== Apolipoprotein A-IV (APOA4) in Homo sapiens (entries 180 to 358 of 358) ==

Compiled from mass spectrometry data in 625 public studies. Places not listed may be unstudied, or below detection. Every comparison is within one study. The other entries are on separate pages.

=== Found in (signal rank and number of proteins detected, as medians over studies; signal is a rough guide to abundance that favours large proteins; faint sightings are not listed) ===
rectal cancer — #1300 of 4000 (1 study)
placenta — #930 of 2000 (2 studies, 700 to 1200)
chorionic villi — #840 of 1500 (1 study)
neutrophils — #1600 of 5000 (1 study)
pelvis — #1700 of 5400 (1 study)
hepatocytes — #1700 of 5200 (2 studies, 1700 to 1800)
epithelium overlying fibroblastic foci — #1200 of 2500 (1 study)
lung airway cells — #960 of 1500 (1 study)
cerebral cortex — #1800 of 4700 (2 studies, 1100 to 2400)
semen — #1100 of 1800 (1 study)
platelets — #1600 of 3500 (5 studies, 610 to 2400)
brain — #1900 of 5100 (3 studies, 1300 to 1900)
dental plaque (microbial community with Homo sapiens) — #1300 of 2500 (1 study)
lung alveoli — #1100 of 1700 (1 study)
infected red blood cells (Plasmodium falciparum with Homo sapiens) — #1200 of 1900 (1 study)
metastatic tumor — #1400 of 2100 (1 study)
heart left ventricle — #1700 of 3100 (5 studies, 660 to 1900)
frontal cortex — #2100 of 4100 (1 study)
ascending colon — #1500 of 2300 (1 study)
pancreatic islets — #2300 of 5200 (2 studies, 230 to 4500)
high-grade glioma — #2200 of 4600 (1 study)
honeycomb cyst airway — #1900 of 3500 (1 study)
right ventricle myocardium — #1700 of 2600 (1 study)
esophageal epithelium — #1700 of 2500 (1 study)
cerebellum — #2100 of 3800 (1 study)
Purkinje cells — #2000 of 3400 (1 study)
colon goblet cells — #2900 of 6800 (1 study)
AML cells — #2700 of 6000 (1 study)
CA1 region of hippocampus — #3000 of 5300 (1 study)
exocrine pancreas — #3400 of 6700 (1 study)
hippocampus — #3200 of 5000 (2 studies, 3100 to 3200)
bone marrow plasma cells — #3500 of 5900 (1 study)
CD4+CCR6- T cells — #3500 of 5000 (1 study)
prefrontal cortex — #4600 of 8500 (1 study)
white matter — #4200 of 6900 (1 study)
mobilized peripheral blood CD34+ cells — #5700 of 8300 (1 study)

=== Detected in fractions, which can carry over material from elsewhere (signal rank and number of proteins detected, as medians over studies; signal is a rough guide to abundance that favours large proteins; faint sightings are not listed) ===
musculoskeletal amyloidoma, Congo red-positive regions — #2 of 260 (1 study)
wound fluid, peptide fraction (<30 kDa filtrate) — #10 of 840 (1 study)
synovial fluid, depleted of abundant proteins — #10 of 350 (1 study)
skin, amyloid fibril extract — #28 of 1900 (1 study)
cerebrospinal fluid, bead-enriched fraction — #20 of 880 (1 study)
blood plasma, HDL — #10 of 200 (1 study)
ascites, depleted of abundant proteins — #17 of 420 (1 study)
blood serum, depleted of abundant proteins — #18 of 410 (22 studies, middle half 12 to 26)
amniotic fluid, depleted of abundant proteins (Homo sapiens with Human cytomegalovirus) — #27 of 960 (1 study)
aqueous humor, depleted of abundant proteins — #22 of 530 (1 study)
hemodialysis filter membrane eluate, eluate — #31 of 1000 (1 study)
wound fluid, peptides below 30 kDa — #11 of 110 (1 study)
blood plasma, depleted of abundant proteins — #22 of 460 (42 studies, middle half 15 to 38)
blood plasma, depleted of abundant proteins (Homo sapiens with Salmonella enterica) — #22 of 350 (1 study)
vitreous humor, depleted of abundant proteins — #18 of 210 (1 study)
kidney machine perfusate, depleted of abundant proteins — #32 of 600 (1 study)
blood plasma, extracellular vesicles (Homo sapiens with Leishmania infantum) — #23 of 300 (1 study)
blood plasma, bead-enriched proteins — #21 of 240 (1 study)
blood serum, pH 3 aqueous phase fraction — #16 of 130 (1 study)
blood, depleted of abundant proteins — #39 of 710 (1 study)
carotid atherosclerotic plaque, extracellular vesicles — #48 of 980 (2 studies, 35 to 62)
blood serum, pH 11 aqueous phase fraction — #21 of 180 (1 study)
cerebrospinal fluid, depleted of abundant proteins — #43 of 730 (4 studies, 25 to 87)
amniotic fluid, extracellular vesicles — #100 of 3400 (3 studies, 63 to 200)
primary hepatocytes, culture medium — #51 of 870 (1 study)
aortic valve, core matrisome extract — #47 of 740 (1 study)
platelet-rich fibrin bioink secretome, secretome — #20 of 130 (1 study)
cord blood plasma, depleted of abundant proteins — #21 of 140 (1 study)
blood serum, extracellular vesicles (Homo sapiens with Mycobacterium tuberculosis) — #43 of 390 (1 study)
pericardial fluid, depleted of abundant proteins — #45 of 380 (1 study)
cerebrospinal fluid, extracellular vesicles — #83 of 1300 (1 study)
urine, extracellular vesicles — #88 of 1400 (8 studies, middle half 40 to 190)
platelets, secretome — #110 of 1900 (1 study)
skin, cellular extract — #98 of 1500 (1 study)
ascites, extracellular vesicles — #100 of 1600 (2 studies, 34 to 170)
blood serum, extracellular vesicles — #63 of 580 (2 studies, 37 to 89)
seminal plasma, extracellular vesicles — #72 of 720 (1 study)
blood plasma, extracellular vesicles — #74 of 730 (14 studies, middle half 31 to 140)
kidney tubulointerstitium, extracellular matrix-enriched fraction — #110 of 1500 (1 study)
blood serum, pH 7 aqueous phase fraction — #37 of 170 (1 study)
blood plasma, perchloric acid-soluble fraction — #82 of 660 (1 study)
leukocyte- and platelet-rich fibrin, culture medium — #100 of 900 (1 study)
bronchoalveolar lavage fluid, depleted of abundant proteins — #140 of 1700 (1 study)
aortic valve, extracellular vesicles — #100 of 900 (1 study)
atherosclerotic plaque, culture medium — #84 of 470 (1 study)
glomerulus, extracellular matrix-enriched fraction — #130 of 1100 (1 study)
salivary pellicle, 3-min pellicle — #76 of 350 (1 study)
palmar fascia, decellularized extracellular matrix — #89 of 430 (1 study)
appendix, lysosome-enriched fraction — #220 of 2100 (1 study)
ascites, soluble fraction — #95 of 380 (1 study)
breast adipose tissue, extracellular vesicles — #280 of 2300 (1 study)
brain microvessels, microvessels — #260 of 1600 (1 study)
aorta, whole extract — #240 of 1200 (1 study)
retina, RIPA buffer extract — #560 of 4600 (1 study)
placenta, extracellular matrix — #280 of 1100 (1 study)
aorta, anion exchange late peak — #300 of 1200 (1 study)
retina, lysis buffer extract — #670 of 4400 (1 study)
hippocampus, RIPA buffer extract — #900 of 4200 (1 study)
hippocampus, lysis buffer extract — #1000 of 4300 (1 study)
metastatic melanoma tissue, extracellular vesicles — #1700 of 6000 (1 study)

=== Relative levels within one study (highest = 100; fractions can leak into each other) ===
hepatocytes 100, Kupffer cells 25
skull 100, vertebra 29, pelvis 19
white adipose tissue 100, adipocytes 18, stromal vascular fraction 12
gastric tumor stroma 100, gastric tumor tissue 43, gastric tumor tissue immune cells 37
blood plasma 100, dermal interstitial fluid 60, red blood cells 1
terminal ileum 100, proximal colon 9, distal colon 6
fractions of aorta: whole extract 100, anion exchange late peak 57, anion exchange early peak 41

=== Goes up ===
severe calcific aortic stenosis vs non-stenotic controls — aortic valve tissue from human patients — 1.8x (n=9)
refeeding vs caloric restriction — blood plasma of healthy normal-weight young men — 2.8x (n=10)
MIS-C fully recovered vs MIS-C acute stage — blood plasma of children — 2.3x (n=8)
third trimester vs first trimester, unassisted conception — blood plasma of women with a live birth after infertility — 1.9x (n=4)
4 months after COVID-19 vs acute phase — serum from human adults depleted of abundant proteins — 3.4x (n=16)
3 months postpartum vs third trimester of pregnancy — serum from mothers in a mother-infant cohort — 1.6x (n=22)
development group (neonates and infants) vs children and adults — brain microvessels isolated from post-mortem human cortex — 5.6x (n=10)
0.1% blood spike-in vs no blood — cerebrospinal fluid from human donors — 1.8x (n=4)
1% blood spike-in vs no blood — cerebrospinal fluid from human donors — 5.2x (n=4)
non-peripartum cardiomyopathy vs healthy donors — left ventricular myocardium of adult women — 2.6x (n=4)
serum-free substitute vs fetal bovine serum at seeding, 2 weeks culture — 3D spheroids of primary human hepatocytes — 2.2x (n=4)
serum-free substitute vs fetal bovine serum at seeding, 3 weeks culture — 3D spheroids of primary human hepatocytes — 2.7x (n=4)
basal-out suspension culture vs Matrigel culture, both in differentiation medium for 6 days — human jejunal enteroids derived from adult stem cells — 77x (n=4)
apical-out suspension culture vs Matrigel culture, both in differentiation medium for 6 days — human jejunal enteroids derived from adult stem cells — 100x (n=4)
HFrEF without right ventricular dysfunction vs non-failing donor hearts — left ventricular myocardium of human hearts — 7.6x (n=10)
pancreatic ductal adenocarcinoma vs normal — formalin-fixed paraffin-embedded pancreas tissue from people — 2x (n=9)
signet ring carcinoma cells vs non-cancerous epithelial cells — laser-microdissected cells from formalin-fixed prostate tissue of a patient with signet ring cell carcinoma — 3.3x (n=3)
HFrEF without right ventricular dysfunction vs non-failing donor hearts — right ventricular myocardium of human hearts — 6.9x (n=10)
HFrEF with right ventricular dysfunction vs non-failing donor hearts — right ventricular myocardium of human hearts — 6.4x (n=10)
CKD stage 3 vs healthy controls — urine of adult people — 12x (n=6)
CKD stage 5 vs healthy controls — urine of adult people — 77x (n=6)
CKD stage 5 vs CKD stage 1 — urine of adult people — 34x (n=9)
pulmonary tuberculosis vs lung cancer — urine of adult people — 3.1x (n=15)
recipients 4 weeks after transplantation vs donors before transplantation — urine of people in living kidney transplantation — 4.8x (n=23)
reconditioning with whole blood vs decellularized — tissue-engineered human veins — 5.5x (n=15)
proliferative diabetic retinopathy vs idiopathic epiretinal membrane — vitreous humor of patients undergoing vitrectomy, depleted of abundant proteins — 1.8x (n=4)
proliferative diabetic retinopathy vs age-related macular degeneration — vitreous humor of patients undergoing vitrectomy, depleted of abundant proteins — 2.1x (n=3)

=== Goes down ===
adrenocortical tumour vs normal adrenal tissue — adrenal gland tissue from children — 2.6x (n=32)
biliary atresia vs healthy controls — blood plasma of infants — 1.7x (n=9)
COVID-19 pneumonia vs healthy donors — Top14 abundant-protein-depleted blood plasma from adult humans — 3.3x (n=10)
caloric restriction vs baseline diet — blood plasma of healthy normal-weight young men — 2x (n=10)
dilated cardiomyopathy vs healthy controls — blood plasma of adult humans depleted of 14 abundant proteins — 1.9x (n=25)
wild-type toxigenic S. Typhi infection at diagnosis vs baseline before infection — immunodepleted blood plasma of adult volunteers in a typhoid challenge study — 1.6x (n=10)
7 days storage vs immediate processing, citrate tube — large extracellular vesicles isolated from blood plasma of healthy adults — 5x (n=3)
pulmonary arterial hypertension vs healthy control — blood plasma from adult humans — 1.6x (n=76)
gastric carcinoma after surgery vs healthy controls — low molecular weight protein fraction of human serum — 2.4x (n=13)
after surgery vs before surgery in gastric carcinoma patients — low molecular weight protein fraction of human serum — 2.3x (n=13)
COVID-19 patients vs healthy controls — high-abundance-protein-depleted serum from adult humans — 1.8x (n=7)
ARDS vs healthy controls — serum from human adults — 4.2x (n=5)
ventilator-associated pneumonia vs healthy controls — serum from human adults — 2.1x (n=4)
triple-negative breast tumor vs matched adjacent non-tumor tissue — surgically resected breast tissue from patients with triple-negative breast cancer — 3.6x (n=9)
complicated lesion vs atheromatous plaque — human carotid artery tissue — quantified only in atheroma (n=5)
primary colorectal cancer tumour vs normal colon tissue — formalin-fixed paraffin-embedded tissue from colorectal cancer patients — 2.6x (n=16)
primary colorectal carcinoma vs normal adjacent mucosa — colon tissue of patients with metastatic colorectal cancer — 4.3x (n=4)
colorectal cancer tumor vs adjacent normal tissue — colon tissue from colorectal cancer patients — 2.3x (n=45)
colorectal adenocarcinoma vs matched benign colonic mucosa — colorectal adenocarcinoma tissue of colorectal cancer patients vs colonic mucosa of colorectal cancer patients — 2.6x (n=15)
eosinophilic esophagitis vs healthy control — esophageal epithelial biopsies from adults — 2.6x (n=10)
ulcer edge vs paired non-involved tissue — ileal biopsies from patients with Crohn's disease — 1.7x (n=8)
lung adenocarcinoma vs matched adjacent normal lung — surgically resected lung tissue from lung adenocarcinoma patients — 2.4x (n=22)
lung tumor vs normal tumor-adjacent tissue — lung tissue of non-small cell lung cancer patients — 1.7x (n=25)
psoriatic lesional skin vs healthy skin — skin biopsies of human volunteers and psoriasis patients — 2.5x (n=5)
lesional vs normally looking skin of psoriasis patients — skin biopsies of human volunteers and psoriasis patients — 2.1x (n=5)
periprosthetic joint infection vs non-infectious arthroplasty failure — sonicate fluid from arthroplasty components removed at revision surgery from people — 1.7x (n=24)
postoperative leakage vs no leakage, day 1 after surgery — postoperative abdominal drain fluid from patients after pancreatic surgery — 2.2x (n=14)
postoperative leakage vs no leakage, day 3 after surgery — postoperative abdominal drain fluid from patients after pancreatic surgery — 2.2x (n=14)

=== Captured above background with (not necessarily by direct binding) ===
OxPAPC liposome pull-down vs PAPC liposome pull-down, urea eluate — streptavidin-bead pull-downs from pooled human blood plasma — 5.1x (n=3)
OxPAPC liposome pull-down vs PAPC liposome pull-down, SDS eluate — streptavidin-bead pull-downs from pooled human blood plasma — 7.9x (n=3)
UV photo-crosslinked vs non-crosslinked — human serum proteins bound to AmBisome liposomes — quantified only in UV (n=6, technical repeats)
UV photo-crosslinked vs non-crosslinked — human serum proteins bound to EndoTAG-1 liposomes — 9.8x (n=6, technical repeats)

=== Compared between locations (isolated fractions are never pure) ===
anion exchange early peak vs protein extract — guanidine-HCl extracts of thoracic aortic aneurysm tissue from patients — 2.1x lower (n=3)
heparin cation exchange peak vs protein extract — guanidine-HCl extracts of thoracic aortic aneurysm tissue from patients — 12x lower (n=4)
EV-rich SEC fraction vs bulk protein SEC fraction — Homo sapiens ascites — 2.6x lower (n=12)
immune-enriched vs tumor-enriched cellular neighborhood — archival FFPE triple-negative breast cancer tissue, laser-microdissected cellular neighborhoods — 4x higher (n=4)
isolated cerebral vessels vs bulk cortical tissue — cortical brain tissue of healthy adult humans — 2.9x higher (n=4)
extracellular vesicles vs input CSF — Homo sapiens cerebrospinal fluid — 2.9x lower (n=2, technical repeats)
fibroblastic foci vs IPF alveoli — laser-capture microdissected formalin-fixed lung tissue from humans — 2.4x higher (n=12)
tumor cell regions vs cancer-associated fibroblast regions — Homo sapiens — 2.3x lower (n=3)
hepatic stellate cells vs hepatocytes — Homo sapiens — quantified only in Hepatocytes (n=3)
liver sinusoidal endothelial cells vs hepatocytes — Homo sapiens — quantified only in Hepatocytes (n=3)
blood vessels vs alveoli — laser-microdissected formalin-fixed paraffin-embedded lung sections from people with idiopathic pulmonary fibrosis — 2.6x higher (n=3)
stroma vs tumor epithelium — Homo sapiens — 6.2x higher (n=15)
red blood cells vs dermal interstitial fluid — Homo sapiens — 340x lower (n=5)
skull vs pelvis — Homo sapiens — 3.4x higher (n=15)
skull vs vertebra — Homo sapiens — 2.7x higher (n=15)
subacromial bursa vs supraspinatus tendon — Homo sapiens — 4.3x lower (n=7)
whole adipose tissue vs stromal vascular fraction — Homo sapiens — 8.5x higher (n=7)